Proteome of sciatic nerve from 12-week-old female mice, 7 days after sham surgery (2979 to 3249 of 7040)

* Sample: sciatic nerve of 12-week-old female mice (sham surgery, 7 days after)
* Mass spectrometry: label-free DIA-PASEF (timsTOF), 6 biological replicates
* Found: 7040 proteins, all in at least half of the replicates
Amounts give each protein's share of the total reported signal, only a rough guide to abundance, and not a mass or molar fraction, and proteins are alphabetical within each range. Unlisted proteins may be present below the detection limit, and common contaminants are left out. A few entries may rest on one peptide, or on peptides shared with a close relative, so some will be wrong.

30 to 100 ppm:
* Abca6/Abca9
* Abhd10
* Acad8
* Acbd5
* Acot2
* Acsl4
* Acsl6
* Adam17
* Adi1
* Agap1/Agap3
* Agap3
* Ago1/Ago2
* Ago2
* Aif1l
* Aifm2
* Aldh16a1
* Angptl2
* Anks1a
* Ap1s1
* Arfgap3
* Arhgap18
* Arhgap31
* Armc10
* Armc6
* Asns
* Atp5mk
* Babam1
* Baiap2
* Bcap29
* Bckdha
* Bicd2
* Bmp2k
* Bpnt2
* Braf
* C8a
* C8g
* Ca1
* Cadm2
* Camk1d
* Camkk1
* Capn7
* Card19
* Ccdc102a
* Ccdc92
* Ccser2
* Cdc23
* Cdc42bpb
* Cdc42ep1
* Cdc42se2
* Cdk5rap3
* Cenpv
* Cercam
* Cggbp1
* Cgnl1
* Chp2
* Cisd2
* Cisd3
* Clip1
* Clpp
* Cntfr
* Cntnap2
* Cog8
* Col16a1
* Coq9
* Cox7a2
* Csnk1a1
* Csnk2a2
* Cul4a/Cul4b
* Cul7
* Cuta
* Cybb
* Cyfip2
* Dap
* Ddx42
* Dennd10
* Dhrs4
* Dlg3
* Dnaja3
* Dnajc10
* Dnajc7
* Dock2
* Drg1
* Dus3l
* Dut
* Echdc2
* Edc4
* Edf1
* Efl1
* Eif2ak2
* Elp1
* Emc3
* Emc4
* Eml4
* Ephb1/Ephb2
* Epn2
* Erc1/Erc2
* Ero1a
* Evl
* Exoc1
* Exoc2
* Exoc5
* Exoc6b
* Faf1
* Fap
* Fbxo6
* Fbxo7
* Fcgr1
* Fcho2
* Fdx1
* Fgf2
* Fignl1/Vps4a/Vps4b
* Fmr1
* Gapvd1
* Gca
* Gcat
* Gcsh
* Gfra1
* Ggcx
* Gimap4
* Gk
* Glyr1
* Gnaz
* Gng12
* Golga5
* Golim4
* Gopc
* Gripap1
* Grk2
* Gstt3
* Gvin1
* Hdgfl2
* Hectd1
* Hid1
* Hip1
* Hk2
* Htatsf1
* Itga2
* Jak1
* Kdm1a
* Kdsr
* Kif3b/Kif3c
* Kpna1/Kpna6
* Lamtor5
* Lsamp
* Ltbp1
* Mad2l1
* Maged1
* Mboat7
* Mcee
* Mcm5
* Metap1
* Mindy1
* Mndal
* Mrpl22
* Mrpl51
* Mtor
* Mtrex
* Myl1
* Mypn/Palld
* Ncf1
* Ndufb2
* Nek6/Nek7
* Nfatc1
* Nfs1
* Nr2f2
* Nrm
* Nub1
* Nudt2
* Nup107
* Nup133
* Nup54
* Oga
* Ogt
* Osbpl9
* Pcnp
* Pdgfra
* Pdk3
* Pex5l
* Phyhip/Phyhipl
* Plvap
* Pmpca
* Pnpla8
* Polr2a
* Polr2h
* Ppih
* Ppil1
* Ppp1r9b
* Ppp2r2d
* Prepl
* Prkab2
* Prodh
* Prps2
* Prune2
* Psme3
* Pten
* Ptpdc1
* Ptpra
* Ptpre
* Pym1
* Ranbp2
* Ranbp3
* Rap2c
* Rgcc
* Rhobtb3
* Ric8a
* Rufy2/Rufy3
* Sardh
* Sbf1
* Scamp1
* Sdf2
* Sdhc
* Septin10
* Septin3
* Sgtb
* Shtn1
* Skic8
* Slc2a3
* Slc9a9
* Smarce1
* Smim1
* Snap29
* Snrpe
* Snw1
* Snx16
* Sqstm1
* Srgap1/Srgap2
* Stam2
* Stard13
* Stat2
* Stat6
* Strn4
* Sts
* Sun1
* Supt5h
* Svil
* Syap1
* Syngr3
* Syvn1
* Tbc1d15
* Tbc1d4
* Tbc1d9b
* Tbk1
* Tbl2
* Tgfbr2
* Tgfbr3
* Timm13
* Tma7
* Tmed1
* Tmem11
* Tmem214
* Tnpo3
* Tppp
* Tprg1l
* Trappc4
* Trim3
* Triobp
* Tsfm
* Tst
* Ttc1
* Txndc9
* Ube2f
* Ube3a
* Ube4b
* Vamp7
* Vmp1
* Vps11
* Vps16
* Vps45
* Wdr26
* Wdr82
* Zbtb8os